**Aedes aegypti 110678205, Histone H4**

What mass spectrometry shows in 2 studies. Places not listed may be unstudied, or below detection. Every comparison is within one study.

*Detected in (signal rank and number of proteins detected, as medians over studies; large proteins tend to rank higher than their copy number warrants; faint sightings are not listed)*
Aag-2 cells — rank 1 of 1400 (1 study)
Aag-2 cells (Aedes aegypti with Chikungunya virus) — rank 1 of 1300 (1 study)
testis (Aedes aegypti with Wolbachia pipientis) — rank 150 of 2400 (1 study)
embryo (Aedes aegypti with Wolbachia pipientis) — rank 500 of 1000 (1 study)

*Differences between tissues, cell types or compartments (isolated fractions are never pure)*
early embryo vs testis, in Aedes aegypti: 3.5x lower (n=3)